**Aspartyl protease (ZMO0263), Zymomonas mobilis**

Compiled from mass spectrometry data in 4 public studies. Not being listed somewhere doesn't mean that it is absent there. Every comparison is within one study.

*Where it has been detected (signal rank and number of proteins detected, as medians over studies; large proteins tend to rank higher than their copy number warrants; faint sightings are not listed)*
• cultured cells  #860 of 1500 (2 studies, 820 to 910)

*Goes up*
• 100% hydrolysate vs minimal medium — Zymomonas mobilis ZM4 cultures grown anaerobically — 2x (n=3)

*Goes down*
• oxygen exposure for 120 min vs anaerobic time zero — Zymomonas mobilis ZM4 cultures in minimal glucose medium — 2.1x (n=3)
• cellobiose-adapted growth vs glucose growth — extracellular fraction (culture supernatant) of Zymomonas mobilis ZM4 expressing Caulobacter crescentus glycosyl hydrolase GH3 — 5.7x (n=3)
• sucrose-adapted growth vs glucose growth — extracellular fraction (culture supernatant) of Zymomonas mobilis ZM4 expressing Caulobacter crescentus glycosyl hydrolase GH3 — 2.1x (n=3)